# cpna-1, Copine family protein 1 in Caenorhabditis elegans

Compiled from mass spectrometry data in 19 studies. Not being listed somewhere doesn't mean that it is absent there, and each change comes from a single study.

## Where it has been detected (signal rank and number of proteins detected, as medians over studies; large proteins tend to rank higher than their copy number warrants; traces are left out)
L4 larva [no. 1300 of 6000 (1 study)]
young adult [no. 1400 of 5200 (2 studies, 520 to 2300)]
whole organism [no. 1900 of 4100 (6 studies, 1100 to 3100)]
dauer larva [no. 1800 of 3100 (1 study)]
whole animal [no. 2500 of 5500 (2 studies, 2200 to 2900)]
whole body [no. 2700 of 5200 (6 studies, 1500 to 3800)]

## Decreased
L3 larvae (exiting dauer) vs dauer larvae, in whole daf-2(e1370) mutant Caenorhabditis elegans larvae: quantified only in dauer (n=3)
day 15 vs day 1 of adulthood, wild type, in whole adult C. elegans worms: 2.1× (n=4)

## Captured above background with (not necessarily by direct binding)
SUTU-7::TurboID pull-down vs rab-3 promoter TurboID control pull-down, in streptavidin pull-downs from whole-worm lysates of Caenorhabditis elegans: 310× (n=3)
UNC-45-miniTurbo proximity labelling vs UNC-45-FLAG negative control, in streptavidin pull-downs from young adult Caenorhabditis elegans with transgenes expressed in body wall muscle: 2.9× (n=5)